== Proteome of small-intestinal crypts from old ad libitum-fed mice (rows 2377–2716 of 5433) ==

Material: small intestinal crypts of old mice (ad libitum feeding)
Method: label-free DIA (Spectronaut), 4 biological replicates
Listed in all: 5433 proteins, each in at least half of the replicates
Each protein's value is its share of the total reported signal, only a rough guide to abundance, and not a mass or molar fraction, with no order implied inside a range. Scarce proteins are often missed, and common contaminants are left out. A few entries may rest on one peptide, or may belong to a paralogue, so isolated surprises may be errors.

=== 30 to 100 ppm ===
gene	protein
A1cf	APOBEC1 complementation factor
Aaas	Aladin
Aacs	Acetoacetyl-CoA synthetase
Abcb8	Mitochondrial potassium channel ATP-binding subunit
Abcc3	ATP-binding cassette sub-family C member 3
Abcg8	ATP-binding cassette sub-family G member 8
Abhd11	sn-1-specific diacylglycerol lipase ABHD11
Abhd16a	Phosphatidylserine lipase ABHD16A
Abhd3	Phospholipase ABHD3
Acad10	Acyl-CoA dehydrogenase family member 10
Acot11	Acyl-coenzyme A thioesterase 11
Acox3	Peroxisomal acyl-coenzyme A oxidase 3
Adnp	Activity-dependent neuroprotector homeobox protein
Agps	Alkyldihydroxyacetonephosphate synthase, peroxisomal
Akap7	A-kinase anchor protein 7 isoform alpha
Akt1s1	Proline-rich AKT1 substrate 1
Aldh4a1	Delta-1-pyrroline-5-carboxylate dehydrogenase, mitochondrial
Alg2	Alpha-1,3/1,6-mannosyltransferase ALG2
Alg8	Dolichyl pyrophosphate Glc1Man9GlcNAc2 alpha-1,3-glucosyltransferase
Ap3s1	AP-3 complex subunit sigma-1
Arfgap2	ADP-ribosylation factor GTPase-activating protein 2
Arhgef16	Rho guanine nucleotide exchange factor 16
Arl6ip5	PRA1 family protein 3
Armc10	Armadillo repeat-containing protein 10
Arrb1	Beta-arrestin-1
Asf1a	Histone chaperone ASF1A
Atp6v1f	V-type proton ATPase subunit F
B3gnt3	N-acetyllactosaminide beta-1,3-N-acetylglucosaminyltransferase 3
Bcl2l14	Apoptosis facilitator Bcl-2-like protein 14
Bco2	Carotenoid-cleaving dioxygenase, mitochondrial
Bst1	ADP-ribosyl cyclase/cyclic ADP-ribose hydrolase 2
Camk1d	Calcium/calmodulin-dependent protein kinase type 1D
Carhsp1	Calcium-regulated heat stable protein 1
Carmil1	F-actin-uncapping protein LRRC16A
Cars1	Cysteine--tRNA ligase, cytoplasmic
Cask	Peripheral plasma membrane protein CASK
Cast	Calpastatin
Ccdc25	Coiled-coil domain-containing protein 25
Ccdc6	Coiled-coil domain-containing protein 6
Ccdc68	Coiled-coil domain-containing protein 68
Ccl6	C-C motif chemokine 6
Cd44	CD44 antigen
Cdc73	Parafibromin
Cebpg	CCAAT/enhancer-binding protein gamma
Cfap65	Cilia- and flagella-associated protein 65
Chmp1b1	Charged multivesicular body protein 1B1
Chmp3	Charged multivesicular body protein 3
Ciao3	Cytosolic iron-sulfur assembly component 3
Cideb	Lipid transferase CIDEB
Clrn3	Clarin-3
Cnot3	CCR4-NOT transcription complex subunit 3
Cnp	2',3'-cyclic-nucleotide 3'-phosphodiesterase
Colgalt1	Procollagen galactosyltransferase 1
Cops3	COP9 signalosome complex subunit 3
Cops8	COP9 signalosome complex subunit 8
Cox15	Heme A synthase COX15
Cox7a2l	Cytochrome c oxidase subunit 7A2-like, mitochondrial
Cpsf1	Cleavage and polyadenylation specificity factor subunit 1
Cpsf3	Cleavage and polyadenylation specificity factor subunit 3
Cr1l	Complement component receptor 1-like protein
Creb1	Cyclic AMP-responsive element-binding protein 1
Crk	Adapter molecule crk
Csnk2a1	Casein kinase II subunit alpha
Cstf1	Cleavage stimulation factor subunit 1
Cstf3	Cleavage stimulation factor subunit 3
Ctbp2	C-terminal-binding protein 2
Ctps1	CTP synthase 1
Cuta	Protein CutA
Cx3cl1	Fractalkine
Cybc1	Cytochrome b-245 chaperone 1
Cyp4b1	Cytochrome P450 4B1
Cyp4f3	Cytochrome P450 4F3
Cystm1	Cysteine-rich and transmembrane domain-containing protein 1
Dag1	Dystroglycan 1
Dcaf7	DDB1- and CUL4-associated factor 7
Dctn3	Dynactin subunit 3
Defa24	Alpha-defensin 24
Derl2	Derlin-2
Dhodh	Dihydroorotate dehydrogenase (quinone), mitochondrial
Dlg3	Disks large homolog 3
Dnajc10	DnaJ homolog subfamily C member 10
Dnajc2	DnaJ homolog subfamily C member 2
Dnm2	Dynamin-2
Dpp7	Dipeptidyl peptidase 2
Dynll1	Dynein light chain 1, cytoplasmic
Ehmt2	Histone-lysine N-methyltransferase EHMT2
Eif3k	Eukaryotic translation initiation factor 3 subunit K
Eif4g3	Eukaryotic translation initiation factor 4 gamma 3
Elovl5	Very long chain fatty acid elongase 5
Eny2	Transcription and mRNA export factor ENY2
Eps8	Epidermal growth factor receptor kinase substrate 8
Erbb2	Receptor tyrosine-protein kinase erbB-2
Erbin	Erbin
Ero1a	ERO1-like protein alpha
Esrp1	Epithelial splicing regulatory protein 1
Exosc2	Exosome complex component RRP4
Exosc9	Exosome complex component RRP45
Fads1	Acyl-CoA (8-3)-desaturase
Fam241b	Protein FAM241B
Fam83h	Protein FAM83H
Fank1	Fibronectin type 3 and ankyrin repeat domains 1 protein
Far2	Fatty acyl-CoA reductase 2
Farp1	FERM, ARHGEF and pleckstrin domain-containing protein 1
Fermt1	Fermitin family homolog 1
Fis1	Mitochondrial fission 1 protein
Fndc3a	Fibronectin type-III domain-containing protein 3A
Foxk1	Forkhead box protein K1
Ftsj3	pre-rRNA 2'-O-ribose RNA methyltransferase FTSJ3
Fut8	Alpha-(1,6)-fucosyltransferase
Fxr1	RNA-binding protein FXR1
Gal3st2	Galactose-3-O-sulfotransferase 2
Galnt12	Polypeptide N-acetylgalactosaminyltransferase 12
Gatad2b	Transcriptional repressor p66-beta
Gclc	Glutamate--cysteine ligase catalytic subunit
Gfer	FAD-linked sulfhydryl oxidase ALR
Gltp	Glycolipid transfer protein
Golga2	Golgin subfamily A member 2
Golga5	Golgin subfamily A member 5
Golph3	Golgi phosphoprotein 3
Gpr108	Protein GPR108
Grsf1	G-rich sequence factor 1
Gstt1	Glutathione S-transferase theta-1
Gtpbp1	GTP-binding protein 1
Gusb	Beta-glucuronidase
Gvin1	Interferon-induced very large GTPase 1
Hars2	Histidine--tRNA ligase, mitochondrial
Hdac1	Histone deacetylase 1
Hdhd5	Haloacid dehalogenase-like hydrolase domain-containing 5
Higd2a	HIG1 domain family member 2A
Hmgcs1	Hydroxymethylglutaryl-CoA synthase, cytoplasmic
Hsd11b2	11-beta-hydroxysteroid dehydrogenase type 2
Htatsf1	17S U2 SnRNP complex component HTATSF1
Huwe1	E3 ubiquitin-protein ligase HUWE1
Igbp1	Immunoglobulin-binding protein 1
Igf2r	Cation-independent mannose-6-phosphate receptor
Ilk	Scaffold protein ILK
Imp3	U3 small nucleolar ribonucleoprotein protein IMP3
Impa2	Inositol monophosphatase 2
Inppl1	Phosphatidylinositol 3,4,5-trisphosphate 5-phosphatase 2
Ipo7	Importin-7
Irf3	Interferon regulatory factor 3
Irgm1	Immunity-related GTPase family M protein 1
Itm2b	Integral membrane protein 2B
Kdm1a	Lysine-specific histone demethylase 1A
Kif21a	Kinesin-like protein KIF21A
Kmt2c	Histone-lysine N-methyltransferase 2C
Lactb	Serine beta-lactamase-like protein LACTB, mitochondrial
Larp4b	La-related protein 4B
Ldah	Lipid droplet-associated hydrolase
Lnpk	Endoplasmic reticulum junction formation protein lunapark
Lpgat1	Acyl-CoA:lysophosphatidylglycerol acyltransferase 1
Lrba	Lipopolysaccharide-responsive and beige-like anchor protein
Lrrc40	Leucine-rich repeat-containing protein 40
Lrrfip2	Leucine-rich repeat flightless-interacting protein 2
Lyar	Cell growth-regulating nucleolar protein
Macf1	Microtubule-actin cross-linking factor 1, isoforms 1/2/3/4
Mad2l1	Mitotic spindle assembly checkpoint protein MAD2A
Maip1	m-AAA protease-interacting protein 1, mitochondrial
Man2b1	Lysosomal alpha-mannosidase
Map2k2	Dual specificity mitogen-activated protein kinase kinase 2
Map7	Ensconsin
Mbd2	Methyl-CpG-binding domain protein 2
Mboat7	Membrane-bound acylglycerophosphatidylinositol O-acyltransferase MBOAT7
Mcat	Malonyl-CoA-acyl carrier protein transacylase, mitochondrial
Memo1	Protein MEMO1
Mfap1	Microfibrillar-associated protein 1
Mfn1	Mitofusin-1
Mgat4a	Alpha-1,3-mannosyl-glycoprotein 4-beta-N-acetylglucosaminyltransferase A
Micos10	MICOS complex subunit Mic10
Mink1	Misshapen-like kinase 1
Mob4	MOB-like protein phocein
Mov10	Putative helicase MOV-10
Mrpl17	Large ribosomal subunit protein bL17m
Mrpl3	Large ribosomal subunit protein uL3m
Mrpl4	Large ribosomal subunit protein uL4m
Mrpl42	Large ribosomal subunit protein mL42
Mrpl48	Large ribosomal subunit protein mL48
Mrps11	Small ribosomal subunit protein uS11m
Mrps14	Small ribosomal subunit protein uS14m
Msh6	DNA mismatch repair protein Msh6
Mtfp1	Mitochondrial fission process protein 1
Mtfr2	Mitochondrial fission regulator 2
Mtif2	Translation initiation factor IF-2, mitochondrial
Myg1	MYG1 exonuclease
Myo1b	Unconventional myosin-Ib
Myo1e	Unconventional myosin-Ie
Napg	Gamma-soluble NSF attachment protein
Nat2	Arylamine N-acetyltransferase 2
Ncapd2	Condensin complex subunit 1
Nceh1	Neutral cholesterol ester hydrolase 1
Necap2	Adaptin ear-binding coat-associated protein 2
Nfyc	Nuclear transcription factor Y subunit gamma
Nhsl3	NHS-like protein 3
Nif3l1	NIF3-like protein 1
Nmral1	NmrA-like family domain-containing protein 1
Nop14	Nucleolar protein 14
Nrdc	Nardilysin
Nudt12	NAD-capped RNA hydrolase NUDT12
Nup214	Nuclear pore complex protein Nup214
Otub1	Ubiquitin thioesterase OTUB1
P01723	Ig lambda-1 chain V region
Pafah2	Platelet-activating factor acetylhydrolase 2, cytoplasmic
Pak4	Serine/threonine-protein kinase PAK 4
Parp9	Protein mono-ADP-ribosyltransferase PARP9
Pbrm1	Protein polybromo-1
Pcsk5	Proprotein convertase subtilisin/kexin type 5
Pcyox1	Prenylcysteine oxidase 1
Pdcd11	Protein RRP5 homolog
Pde4dip	Myomegalin
Pdk3	[Pyruvate dehydrogenase (acetyl-transferring)] kinase isozyme 3, mitochondrial
Pecr	Peroxisomal trans-2-enoyl-CoA reductase
Pex19	Peroxisomal biogenesis factor 19
Pfdn2	Prefoldin subunit 2
Pgap1	GPI inositol-deacylase
Pip4k2c	Phosphatidylinositol 5-phosphate 4-kinase type-2 gamma
Pla2g12b	Group XIIB secretory phospholipase A2-like protein
Plb1	Phospholipase B1, membrane-associated
Plcd1	1-phosphatidylinositol 4,5-bisphosphate phosphodiesterase delta-1
Pld3	5'-3' exonuclease PLD3
Plrg1	Pleiotropic regulator 1
Polr1a	DNA-directed RNA polymerase I subunit RPA1
Polr1c	DNA-directed RNA polymerases I and III subunit RPAC1
Ppm1a	Protein phosphatase 1A
Ppm1g	Protein phosphatase 1G
Ppp1r12a	Protein phosphatase 1 regulatory subunit 12A
Ppp3ca	Protein phosphatase 3 catalytic subunit alpha
Ppp6r3	Serine/threonine-protein phosphatase 6 regulatory subunit 3
Prkaa1	5'-AMP-activated protein kinase catalytic subunit alpha-1
Prkar1a	cAMP-dependent protein kinase type I-alpha regulatory subunit
Prpf31	U4/U6 small nuclear ribonucleoprotein Prp31
Prxl2b	Prostamide/prostaglandin F synthase
Psmf1	Proteasome inhibitor PI31 subunit
Psmg3	Proteasome assembly chaperone 3
Pspc1	Paraspeckle component 1
Ptprk	Receptor-type tyrosine-protein phosphatase kappa
Pus1	Pseudouridylate synthase 1 homolog
Qsox2	Sulfhydryl oxidase 2
Rab27a	Ras-related protein Rab-27A
Rab27b	Ras-related protein Rab-27B
Rab4a	Ras-related protein Rab-4A
Rab5a	Ras-related protein Rab-5A
Rab5b	Ras-related protein Rab-5B
Rabif	Guanine nucleotide exchange factor MSS4
Ranbp3	Ran-binding protein 3
Rap2c	Ras-related protein Rap-2c
Rdh13	Retinol dehydrogenase 13
Retsat	All-trans-retinol 13,14-reductase
Rexo2	Oligoribonuclease, mitochondrial
Ripk3	Receptor-interacting serine/threonine-protein kinase 3
Rmdn1	Regulator of microtubule dynamics protein 1
Rnaseh2b	Ribonuclease H2 subunit B
Rraga	Ras-related GTP-binding protein A
Rrp12	RRP12-like protein
Rrp15	RRP15-like protein
S100a11	Protein S100-A11
S100a6	Protein S100-A6
Samhd1	Deoxynucleoside triphosphate triphosphohydrolase SAMHD1
Scgn	Secretagogin
Sco2	Protein SCO2 homolog, mitochondrial
Sdcbp	Syntenin-1
Sdhd	Succinate dehydrogenase [ubiquinone] cytochrome b small subunit, mitochondrial
Sec23ip	SEC23-interacting protein
Selenoh	Selenoprotein H
Selenom	Selenoprotein M
Sema4b	Semaphorin-4B
Sephs1	Selenide, water dikinase 1
Sephs2	Selenide, water dikinase 2
Septin9	Septin-9
Sh3gl1	Endophilin-A2
Shtn1	Shootin-1
Sigirr	Single Ig IL-1-related receptor
Slc12a6	Solute carrier family 12 member 6
Slc25a12	Electrogenic aspartate/glutamate antiporter SLC25A12, mitochondrial
Slc25a46	Mitochondrial outer membrane protein SLC25A46
Slc33a1	Acetyl-coenzyme A transporter 1
Slc34a2	Sodium-dependent phosphate transport protein 2B
Slc35a3	UDP-N-acetylglucosamine transporter
Slc4a7	Sodium bicarbonate cotransporter 3
Slc67a1	Solute carrier family 22 member 18
Slc7a1	High affinity cationic amino acid transporter 1
Slc7a9	b(0,+)-type amino acid transporter 1
Slirp	SRA stem-loop-interacting RNA-binding protein, mitochondrial
Smarcc2	SWI/SNF complex subunit SMARCC2
Smc2	Structural maintenance of chromosomes protein 2
Smchd1	Structural maintenance of chromosomes flexible hinge domain-containing protein 1
Smndc1	Survival of motor neuron-related-splicing factor 30
Snap29	Synaptosomal-associated protein 29
Snrpe	Small nuclear ribonucleoprotein E
Sphk2	Sphingosine kinase 2
Srsf9	Serine/arginine-rich splicing factor 9
Strbp	Spermatid perinuclear RNA-binding protein
Strn	Striatin
Stub1	E3 ubiquitin-protein ligase CHIP
Stx18	Syntaxin-18
Stx8	Syntaxin-8
Syap1	Synapse-associated protein 1
Synj2bp	Synaptojanin-2-binding protein
Tap1	Antigen peptide transporter 1
Tapbpl	Tapasin-related protein
Tbc1d24	TBC1 domain family member 24
Tbl1xr1	F-box-like/WD repeat-containing protein TBL1XR1
Tbl3	Transducin beta-like protein 3
Tcof1	Treacle protein
Tfip11	Tuftelin-interacting protein 11
Thoc6	THO complex subunit 6 homolog
Thyn1	Thymocyte nuclear protein 1
Timm22	Mitochondrial import inner membrane translocase subunit Tim22
Tmem70	Transmembrane protein 70, mitochondrial
Tnpo1	Transportin-1
Trappc2l	Trafficking protein particle complex subunit 2-like protein
Trim14	Tripartite motif-containing protein 14
Trmt10c	tRNA methyltransferase 10 homolog C
Trmt112	Multifunctional methyltransferase subunit TRM112-like protein
Ttc38	Tetratricopeptide repeat protein 38
Ube2d3	Ubiquitin-conjugating enzyme E2 D3
Ube2g2	Ubiquitin-conjugating enzyme E2 G2
Ubxn4	UBX domain-containing protein 4
Unc45b	Protein unc-45 homolog B
Use1	Vesicle transport protein USE1
Usf2	Upstream stimulatory factor 2
Utp18	U3 small nucleolar RNA-associated protein 18 homolog
Utp4	U3 small nucleolar RNA-associated protein 4 homolog
Vbp1	Prefoldin subunit 3
Vdr	Vitamin D3 receptor
Vnn1	Pantetheinase
Vps25	Vacuolar protein-sorting-associated protein 25
Vps28	Vacuolar protein sorting-associated protein 28 homolog
Vps36	Vacuolar protein-sorting-associated protein 36
Wbp11	WW domain-binding protein 11
Wdr12	Ribosome biogenesis protein WDR12
Wdr33	pre-mRNA 3' end processing protein WDR33
Wdr43	WD repeat-containing protein 43
Wdr77	Methylosome protein WDR77
Wrnip1	ATPase WRNIP1
Ythdf2	YTH domain-containing family protein 2
Zc3h18	Zinc finger CCCH domain-containing protein 18
Zcchc8	Zinc finger CCHC domain-containing protein 8
Zpr1	Zinc finger protein ZPR1
Zw10	Centromere/kinetochore protein zw10 homolog
Zzef1	Zinc finger ZZ-type and EF-hand domain-containing protein 1